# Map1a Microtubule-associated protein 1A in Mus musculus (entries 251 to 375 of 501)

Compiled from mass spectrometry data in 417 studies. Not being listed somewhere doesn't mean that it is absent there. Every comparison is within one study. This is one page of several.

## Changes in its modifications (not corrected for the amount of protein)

- S1008 phosphorylation (Q9QYR6): cultured hippocampal neurons from mouse embryos (DIV21) | high KCl (56 mM, 5 min) vs low KCl (5.6 mM, 5 min) | 1.7× higher (n=4)
- S1034 phosphorylation (Q9QYR6): hippocampus of adult male C57BL/6N mice | pilocarpine-induced status epilepticus vs mock treatment, both 4 h after, diazepam given to both | 1.4× higher (n=4)
- S1062 phosphorylation (Q9QYR6): mouse 3T3-L1 adipocytes differentiated in culture | dexamethasone vs untreated, both insulin-stimulated | 2.3× lower (n=4)
- S1062 phosphorylation (Q9QYR6): mouse 3T3-L1 adipocytes differentiated in culture | dexamethasone vs untreated, both unstimulated | 1.9× lower (n=4)
- S1062 phosphorylation (Q9QYR6): mouse Ba/F3 pro-B cells expressing JAK2 | EPO vs untreated, wild-type JAK2 | 2× lower (n=4)
- S1062 phosphorylation (Q9QYR6): mouse Ba/F3 pro-B cells expressing JAK2 V617F | Ybx1 shRNA knockdown vs non-targeting shRNA | 1.7× higher (n=4)
- S1071 phosphorylation (Q9QYR6): cortex of 4-6 week-old mice | TrkC D240A;D242A knock-in vs wild type | 1.4× lower (n=4)
- S1133 phosphorylation (Q9QYR6): brain (anterior left hemisphere) of mice | P301S (PS19) tauopathy model vs wild type | 1.9× lower (n=4)
- S114 phosphorylation (Q9QYR6): hippocampus of adult male C57BL/6N mice | pilocarpine-induced status epilepticus vs mock treatment, both 4 h after, diazepam given to both | 1.4× higher (n=4)
- S1159 phosphorylation (Q9QYR6): 3T3-L1 adipocytes differentiated in culture from fibroblasts | insulin stimulation vs no insulin, both untreated | 3× higher (n=4)
- S1159 phosphorylation (Q9QYR6): mouse 3T3-L1 adipocytes differentiated in culture | insulin (100 nM, 10 min) vs no insulin, in control cells | 3× higher (n=6)
- S1159 phosphorylation (Q9QYR6): mouse 3T3-L1 adipocytes differentiated in culture | insulin (100 nM, 10 min) vs no insulin, in TNF-treated cells | 1.9× higher (n=4)
- S1159 phosphorylation (Q9QYR6): mouse 3T3-L1 adipocytes differentiated in culture | insulin (100 nM, 10 min) vs no insulin, in MPQ-treated cells | 3× higher (n=4)
- S1159 phosphorylation (Q9QYR6): mouse 3T3-L1 adipocytes differentiated in culture | chronic insulin vs untreated, both insulin-stimulated | 1.8× lower (n=4); this study has 3 more such comparisons
- S1159 phosphorylation (Q9QYR6): ULK1/ULK2 double knockout mouse embryonic fibroblasts | HBSS starvation (1 h) vs fed DMEM, in ULK1-re-expressing cells | 1.9× higher (n=5)
- S1159 phosphorylation (Q9QYR6): cultured hippocampal neurons from mouse embryos (DIV21) | high KCl (56 mM, 5 min) vs low KCl (5.6 mM, 5 min) | 1.7× lower (n=4)
- S1159 and/or T1162 phosphorylation (Q9QYR6): mouse Ba/F3 pro-B cells expressing JAK2 | ruxolitinib and EPO vs EPO alone, wild-type JAK2 | quantified only in WT EPO (n=4)
- S117 phosphorylation (Q9QYR6): hippocampus of adult male C57BL/6N mice | pilocarpine-induced status epilepticus vs mock treatment, both 4 h after, diazepam given to both | 1.6× higher (n=4)
- S1177 phosphorylation (Q9QYR6): hippocampus of adult male C57BL/6N mice | pilocarpine-induced status epilepticus vs mock treatment, both 4 h after, diazepam given to both | 2× higher (n=4)
- S1177 phosphorylation (Q9QYR6): hippocampus of adult male C57BL/6N mice | pilocarpine-induced status epilepticus vs mock treatment, both 24 h after, diazepam given to both | 1.4× higher (n=4)
- S1183 phosphorylation (Q9QYR6): hippocampus of adult male C57BL/6N mice | pilocarpine-induced status epilepticus vs mock treatment, both 4 h after, diazepam given to both | 1.5× higher (n=4)
- S1196 phosphorylation (Q9QYR6): hippocampus of adult male C57BL/6N mice | pilocarpine-induced status epilepticus vs mock treatment, both 24 h after, diazepam given to both | 1.3× higher (n=4)
- S1200 phosphorylation (Q9QYR6): hippocampus of adult male C57BL/6N mice | pilocarpine-induced status epilepticus vs mock treatment, both 4 h after, diazepam given to both | 1.3× higher (n=4)
- S1205 phosphorylation (Q9QYR6): hippocampus of adult male C57BL/6N mice | pilocarpine-induced status epilepticus vs mock treatment, both 4 h after, diazepam given to both | 1.5× higher (n=4)
- S1208 phosphorylation (Q9QYR6): mouse 3T3-L1 adipocytes differentiated in culture | chronic insulin vs untreated, both insulin-stimulated | 2× higher (n=4)
- S1208 phosphorylation (Q9QYR6): mouse 3T3-L1 adipocytes differentiated in culture | TNF vs untreated, both insulin-stimulated | 2× higher (n=4)
- S1208 phosphorylation (Q9QYR6): mouse 3T3-L1 adipocytes differentiated in culture | TNF vs untreated, both unstimulated | 1.8× higher (n=4)
- S1241+S1267 phosphorylation (Q9QYR6): cortex of 4-6 week-old mice | TrkC D240A;D242A knock-in vs wild type | 1.7× lower (n=4)
- S1289 phosphorylation (Q9QYR6): cortex of 4-6 week-old mice | TrkC D240A;D242A knock-in vs wild type | 1.4× lower (n=4)
- S1289 phosphorylation (Q9QYR6): hippocampus of adult male C57BL/6N mice | pilocarpine-induced status epilepticus vs mock treatment, both 24 h after, diazepam given to both | 1.3× higher (n=4)
- S1310 phosphorylation (Q9QYR6): hippocampus of adult male C57BL/6N mice | pilocarpine-induced status epilepticus vs mock treatment, both 24 h after, diazepam given to both | 1.5× higher (n=4)
- S1315 phosphorylation (Q9QYR6): hippocampus of adult male C57BL/6N mice | pilocarpine-induced status epilepticus vs mock treatment, both 4 h after, diazepam given to both | 1.4× higher (n=4)
- S1316 phosphorylation (Q9QYR6): hippocampus of adult male C57BL/6N mice | pilocarpine-induced status epilepticus vs mock treatment, both 4 h after, diazepam given to both | 1.8× higher (n=4)
- S1316 phosphorylation (Q9QYR6): quiescent primary lung fibroblasts from mice, grown to confluence in culture | 450 mOsm/l medium vs 350 mOsm/l control, both at 37 °C | 1.4× higher (n=2)
- S1333 phosphorylation (Q9QYR6): hippocampus of adult male C57BL/6N mice | pilocarpine-induced status epilepticus vs mock treatment, both 4 h after, diazepam given to both | 1.6× higher (n=4)
- S1580 phosphorylation (Q9QYR6): mouse 3T3-L1 adipocytes differentiated in culture | chronic insulin vs untreated, both insulin-stimulated | 1.8× higher (n=4)
- S1580 phosphorylation (Q9QYR6): mouse 3T3-L1 adipocytes differentiated in culture | dexamethasone vs untreated, both insulin-stimulated | 1.7× lower (n=4)
- S1580 phosphorylation (Q9QYR6): mouse 3T3-L1 adipocytes differentiated in culture | TNF vs untreated, both insulin-stimulated | 4.2× higher (n=4)
- S1580 phosphorylation (Q9QYR6): mouse 3T3-L1 adipocytes differentiated in culture | TNF vs untreated, both unstimulated | 3× higher (n=4)
- S1580 phosphorylation (Q9QYR6): ULK1/ULK2 double knockout mouse embryonic fibroblasts | HBSS starvation (1 h) vs fed DMEM, in ULK1-re-expressing cells | 1.5× higher (n=5)
- S1580 phosphorylation (Q9QYR6): mouse NIH3T3 cell clones stably expressing human Erk1 | day 3 vs day 1 after plating, wild-type Erk1 | 2.1× lower (n=3)
- S1580 phosphorylation (Q9QYR6): mouse NIH3T3 cell clones stably expressing human Erk1 | day 3 vs day 1 after plating, Erk1 R84H | 1.9× lower (n=3)
- S1606 phosphorylation (Q9QYR6): mouse 3T3-L1 adipocytes differentiated in culture | chronic insulin vs untreated, both insulin-stimulated | 2× higher (n=4)
- S1606 phosphorylation (Q9QYR6): mouse 3T3-L1 adipocytes differentiated in culture | TNF vs untreated, both insulin-stimulated | 2× higher (n=4)
- S1606 phosphorylation (Q9QYR6): mouse 3T3-L1 adipocytes differentiated in culture | dexamethasone vs untreated, both unstimulated | 1.8× lower (n=4)
- S1606 phosphorylation (Q9QYR6): mouse 3T3-L1 adipocytes differentiated in culture | TNF vs untreated, both unstimulated | 1.7× higher (n=4)
- S1606 phosphorylation (Q9QYR6): striatum of mice | low dose SKF vs vehicle | 33× lower (n=4)
- S1634 phosphorylation (Q9QYR6): quiescent primary lung fibroblasts from mice, grown to confluence in culture | 32 °C vs 37 °C, both in 350 mOsm/l medium | 1.7× higher (n=2)
- S1648 phosphorylation (Q9QYR6): mouse 3T3-L1 adipocytes differentiated in culture | chronic insulin vs untreated, both insulin-stimulated | 1.5× higher (n=4)
- S1648 phosphorylation (Q9QYR6): mouse 3T3-L1 adipocytes differentiated in culture | dexamethasone vs untreated, both insulin-stimulated | 2.1× lower (n=4)
- S1648 phosphorylation (Q9QYR6): mouse Ba/F3 pro-B cells expressing JAK2 | EPO vs untreated, wild-type JAK2 | 2.2× higher (n=4)
- S1648 phosphorylation (Q9QYR6): mouse Ba/F3 pro-B cells expressing JAK2 | ruxolitinib and EPO vs EPO alone, wild-type JAK2 | 2.1× lower (n=4)
- S1648 phosphorylation (Q9QYR6): mouse Ba/F3 pro-B cells expressing JAK2 V617F | MEK inhibitor vs DMSO | quantified only in DMSO (n=4)
- S1648 phosphorylation (Q9QYR6): ULK1/ULK2 double knockout mouse embryonic fibroblasts | HBSS starvation (1 h) vs fed DMEM, in ULK1-re-expressing cells | 1.7× higher (n=5)
- S1648 phosphorylation (Q9QYR6): hippocampus of adult male C57BL/6N mice | pilocarpine-induced status epilepticus vs mock treatment, both 4 h after, diazepam given to both | 1.5× higher (n=4)
- S1673 phosphorylation (Q9QYR6): hippocampus of 4-week-old mice | TrkC D240A;D242A knock-in vs wild type | 1.5× higher (n=4)
- S1720 phosphorylation (Q9QYR6): hippocampus of adult male C57BL/6N mice | pilocarpine-induced status epilepticus vs mock treatment, both 4 h after, diazepam given to both | 1.4× higher (n=4)
- S1747 phosphorylation (Q9QYR6): cultured hippocampal neurons from mouse embryos (DIV21) | high KCl (56 mM, 5 min) vs low KCl (5.6 mM, 5 min) | 1.5× lower (n=4)
- S1747 phosphorylation (Q9QYR6): quiescent primary lung fibroblasts from mice, grown to confluence in culture | 32 °C vs 37 °C, both in 350 mOsm/l medium | 1.7× higher (n=2)
- S1762 phosphorylation (Q9QYR6): 3T3-L1 adipocytes differentiated in culture from fibroblasts | insulin stimulation vs no insulin, both untreated | 1.9× higher (n=4)
- S1762 phosphorylation (Q9QYR6): mouse 3T3-L1 adipocytes differentiated in culture | dexamethasone vs untreated, both insulin-stimulated | 3× lower (n=4)
- S1762 phosphorylation (Q9QYR6): mouse embryonic stem cells (E14TG2a) differentiated towards epiblast-like cells | 1 h of epiblast-like cell induction vs untreated | 5.5× higher (n=4)
- S1762 phosphorylation (Q9QYR6): mouse embryonic stem cells (E14TG2a) differentiated towards epiblast-like cells | 72 h of epiblast-like cell induction vs untreated | 4.4× higher (n=4)
- S1768 phosphorylation (Q9QYR6): mouse 3T3-L1 adipocytes differentiated in culture | dexamethasone vs untreated, both insulin-stimulated | 3× lower (n=4)
- S1768 and/or S1772 phosphorylation (Q9QYR6): ULK1/ULK2 double knockout mouse embryonic fibroblasts | HBSS starvation (1 h) vs fed DMEM, in ULK1-re-expressing cells | 1.5× higher (n=5)
- S1772 phosphorylation (Q9QYR6): mouse 3T3-L1 adipocytes differentiated in culture | dexamethasone vs untreated, both insulin-stimulated | 4× lower (n=4)
- S1789 phosphorylation (Q9QYR6): mouse 3T3-L1 adipocytes differentiated in culture | chronic insulin vs untreated, both insulin-stimulated | 1.8× higher (n=4)
- S1789 phosphorylation (Q9QYR6): mouse 3T3-L1 adipocytes differentiated in culture | dexamethasone vs untreated, both insulin-stimulated | 2.2× lower (n=4)
- S1789 phosphorylation (Q9QYR6): mouse 3T3-L1 adipocytes differentiated in culture | dexamethasone vs untreated, both unstimulated | 2× lower (n=4)
- S1789 phosphorylation (Q9QYR6): ULK1/ULK2 double knockout mouse embryonic fibroblasts | HBSS starvation (1 h) vs fed DMEM, in ULK1-re-expressing cells | 1.5× higher (n=5)
- S1789 phosphorylation (Q9QYR6): quiescent primary lung fibroblasts from mice, grown to confluence in culture | 32 °C vs 37 °C, both in 350 mOsm/l medium | 1.4× higher (n=2)
- S1796 phosphorylation (Q9QYR6): ULK1/ULK2 double knockout mouse embryonic fibroblasts | HBSS starvation (1 h) vs fed DMEM, in ULK1-re-expressing cells | 1.7× higher (n=5)
- S1796 phosphorylation (Q9QYR6): hippocampus of adult male C57BL/6N mice | pilocarpine-induced status epilepticus vs mock treatment, both 4 h after, diazepam given to both | 1.5× higher (n=4)
- S1898 phosphorylation (Q9QYR6): mouse 3T3-L1 adipocytes differentiated in culture | antimycin A vs untreated, both insulin-stimulated | 6.8× higher (n=4)
- S1898 phosphorylation (Q9QYR6): hippocampus of adult male C57BL/6N mice | pilocarpine-induced status epilepticus vs mock treatment, both 4 h after, diazepam given to both | 2.5× higher (n=4)
- S1899 phosphorylation (Q9QYR6): mouse 3T3-L1 adipocytes differentiated in culture | insulin (100 nM, 10 min) vs no insulin, in control cells | 2.4× lower (n=6)
- S1900 phosphorylation (Q9QYR6): mouse 3T3-L1 adipocytes differentiated in culture | chronic insulin vs untreated, both insulin-stimulated | 7.2× higher (n=4)
- S1993 phosphorylation (Q9QYR6): hippocampus of adult male C57BL/6N mice | pilocarpine-induced status epilepticus vs mock treatment, both 4 h after, diazepam given to both | 1.3× higher (n=4)
- S2066 phosphorylation (Q9QYR6): mouse 3T3-L1 adipocytes differentiated in culture | chronic insulin vs untreated, both insulin-stimulated | 1.9× higher (n=4)
- S2066 phosphorylation (Q9QYR6): mouse 3T3-L1 adipocytes differentiated in culture | TNF vs untreated, both insulin-stimulated | 1.8× higher (n=4)
- S2066 phosphorylation (Q9QYR6): quiescent primary lung fibroblasts from mice, grown to confluence in culture | 32 °C vs 37 °C, both in 350 mOsm/l medium | 1.7× higher (n=2)
- S2082 phosphorylation (Q9QYR6): quiescent primary lung fibroblasts from mice, grown to confluence in culture | 450 mOsm/l medium vs 350 mOsm/l control, both at 37 °C | 1.4× higher (n=2)
- S2162 phosphorylation (Q9QYR6): 3T3-L1 adipocytes differentiated in culture from fibroblasts | BCNU and auranofin (2 h) vs untreated, both stimulated with insulin | 1.8× higher (n=4)
- S2162 phosphorylation (Q9QYR6): hippocampus of adult male C57BL/6N mice | pilocarpine-induced status epilepticus vs mock treatment, both 4 h after, diazepam given to both | 1.9× higher (n=4)
- S2162 phosphorylation (Q9QYR6): hippocampus of adult male C57BL/6N mice | pilocarpine-induced status epilepticus vs mock treatment, 4 h, both given diazepam | 4.2× higher (n=4)
- S2167 phosphorylation (Q9QYR6): hippocampus of adult male C57BL/6N mice | pilocarpine-induced status epilepticus vs mock treatment, both 4 h after, diazepam given to both | 2× higher (n=4)
- S2209 phosphorylation (Q9QYR6): mouse 3T3-L1 adipocytes differentiated in culture | insulin (100 nM, 10 min) vs no insulin, in control cells | 3.7× higher (n=6)
- S2209 phosphorylation (Q9QYR6): mouse 3T3-L1 adipocytes differentiated in culture | insulin (100 nM, 10 min) vs no insulin, in MPQ-treated cells | 3.2× higher (n=4)
- S2209 phosphorylation (Q9QYR6): mouse 3T3-L1 adipocytes differentiated in culture | chronic insulin vs untreated, both insulin-stimulated | 1.8× lower (n=4)
- S2209 phosphorylation (Q9QYR6): mouse 3T3-L1 adipocytes differentiated in culture | dexamethasone vs untreated, both insulin-stimulated | 3.1× lower (n=4)
- S2209 phosphorylation (Q9QYR6): mouse 3T3-L1 adipocytes differentiated in culture | antimycin A vs untreated, both insulin-stimulated | 2.7× lower (n=4)
- S2209 phosphorylation (Q9QYR6): mouse Ba/F3 cells expressing FLT3-ITD with the insertion in the juxtamembrane domain | quizartinib (24 h) vs untreated | 3.1× lower (n=4)
- S2209 phosphorylation (Q9QYR6): ULK1/ULK2 double knockout mouse embryonic fibroblasts | HBSS starvation (1 h) vs fed DMEM, in ULK1-re-expressing cells | 1.6× higher (n=5)
- S2209 phosphorylation (Q9QYR6): mouse embryonic stem cells (E14TG2a) differentiated towards epiblast-like cells | 1 h of epiblast-like cell induction vs untreated | 3× higher (n=4)
- S2209 phosphorylation (Q9QYR6): mouse embryonic stem cells (E14TG2a) differentiated towards epiblast-like cells | 72 h of epiblast-like cell induction vs untreated | 3.5× higher (n=4)
- S2209 phosphorylation (Q9QYR6): hippocampus of adult male C57BL/6N mice | pilocarpine-induced status epilepticus vs mock treatment, both 4 h after, diazepam given to both | 1.4× lower (n=4)
- S2211 phosphorylation (Q9QYR6): mouse 3T3-L1 adipocytes differentiated in culture | dexamethasone vs untreated, both insulin-stimulated | 3.6× lower (n=4)
- S2212 phosphorylation (Q9QYR6): mouse 3T3-L1 adipocytes differentiated in culture | insulin (100 nM, 10 min) vs no insulin, in control cells | 3.1× higher (n=6)
- S2212 phosphorylation (Q9QYR6): mouse 3T3-L1 adipocytes differentiated in culture | insulin (100 nM, 10 min) vs no insulin, in MPQ-treated cells | 3.5× higher (n=4)
- S2212 phosphorylation (Q9QYR6): mouse 3T3-L1 adipocytes differentiated in culture | chronic insulin vs untreated, both insulin-stimulated | 1.7× lower (n=4)
- S2212 phosphorylation (Q9QYR6): mouse 3T3-L1 adipocytes differentiated in culture | dexamethasone vs untreated, both insulin-stimulated | 3.2× lower (n=4)
- S2212 phosphorylation (Q9QYR6): mouse 3T3-L1 adipocytes differentiated in culture | antimycin A vs untreated, both insulin-stimulated | 2.9× lower (n=4)
- S2212 phosphorylation (Q9QYR6): mouse Ba/F3 pro-B cells expressing JAK2 | JAK2 V617F vs wild-type JAK2, both untreated | 1.7× higher (n=4)
- S2226 phosphorylation (Q9QYR6): 3T3-L1 adipocytes differentiated in culture from fibroblasts | insulin stimulation vs no insulin, both untreated | 2.3× lower (n=4)
- S2226 phosphorylation (Q9QYR6): mouse 3T3-L1 adipocytes differentiated in culture | chronic insulin vs untreated, both insulin-stimulated | 2.7× higher (n=4)
- S2226 phosphorylation (Q9QYR6): mouse Ba/F3 pro-B cells expressing JAK2 | JAK2 V617F vs wild-type JAK2, both untreated | 1.5× lower (n=4)
- S2226 phosphorylation (Q9QYR6): mouse Ba/F3 pro-B cells expressing JAK2 | EPO vs untreated, wild-type JAK2 | 2.4× lower (n=4)
- S2226 phosphorylation (Q9QYR6): mouse Ba/F3 pro-B cells expressing JAK2 | ruxolitinib and EPO vs EPO alone, wild-type JAK2 | 4.1× higher (n=4)
- S2226 phosphorylation (Q9QYR6): mouse Ba/F3 pro-B cells expressing JAK2 V617F | Ybx1 shRNA knockdown vs non-targeting shRNA | 2.8× higher (n=4)
- S2226 phosphorylation (Q9QYR6): ULK1/ULK2 double knockout mouse embryonic fibroblasts | HBSS starvation (1 h) vs fed DMEM, in ULK1-re-expressing cells | 2.6× higher (n=5)
- S2226 phosphorylation (Q9QYR6): mouse embryonic stem cells (E14TG2a) differentiated towards epiblast-like cells | 30 min of epiblast-like cell induction vs untreated | 7.3× lower (n=4)
- S2226 phosphorylation (Q9QYR6): mouse embryonic stem cells (E14TG2a) differentiated towards epiblast-like cells | 1 h of epiblast-like cell induction vs untreated | 9.7× lower (n=4)
- S2226 phosphorylation (Q9QYR6): hippocampus of adult male C57BL/6N mice | pilocarpine-induced status epilepticus vs mock treatment, both 4 h after, diazepam given to both | 1.7× lower (n=4)
- S2226 phosphorylation (Q9QYR6): quiescent primary lung fibroblasts from mice, grown to confluence in culture | 32 °C vs 37 °C, both in 350 mOsm/l medium | 1.6× higher (n=2)
- S2226 phosphorylation (Q9QYR6): mouse NIH3T3 cell clones stably expressing human Erk1 | day 3 vs day 1 after plating, Erk1 R84H | 2.7× higher (n=3)
- S2226 phosphorylation (Q9QYR6): mouse NIH3T3 cell clones stably expressing human Erk1 | BVD-523 vs no inhibitor, Erk1 R84S, day 3 | 3.1× higher (n=3)
- S2230 phosphorylation (Q9QYR6): 3T3-L1 adipocytes differentiated in culture from fibroblasts | BCNU and auranofin (2 h) vs untreated, both stimulated with insulin | 2.1× lower (n=4)
- S2230 phosphorylation (Q9QYR6): 3T3-L1 adipocytes differentiated in culture from fibroblasts | insulin stimulation vs no insulin, both untreated | 1.9× lower (n=4)
- S2230 phosphorylation (Q9QYR6): mouse Ba/F3 pro-B cells expressing JAK2 | JAK2 V617F vs wild-type JAK2, both untreated | 1.7× lower (n=4)
- S2230 phosphorylation (Q9QYR6): mouse Ba/F3 pro-B cells expressing JAK2 | EPO vs untreated, wild-type JAK2 | 4× lower (n=4)
- S2230 phosphorylation (Q9QYR6): mouse Ba/F3 pro-B cells expressing JAK2 | ruxolitinib and EPO vs EPO alone, wild-type JAK2 | 6.3× higher (n=4)
- S2230 phosphorylation (Q9QYR6): mouse embryonic stem cells (E14TG2a) differentiated towards epiblast-like cells | 5 min of epiblast-like cell induction vs untreated | 5.7× lower (n=4)
- S2230 phosphorylation (Q9QYR6): mouse embryonic stem cells (E14TG2a) differentiated towards epiblast-like cells | 30 min of epiblast-like cell induction vs untreated | 6.3× lower (n=4)
- S2230 phosphorylation (Q9QYR6): mouse embryonic stem cells (E14TG2a) differentiated towards epiblast-like cells | 1 h of epiblast-like cell induction vs untreated | 9.7× lower (n=4)
- S2233 phosphorylation (Q9QYR6): mouse 3T3-L1 adipocytes differentiated in culture | chronic insulin vs untreated, both insulin-stimulated | 4.8× higher (n=4)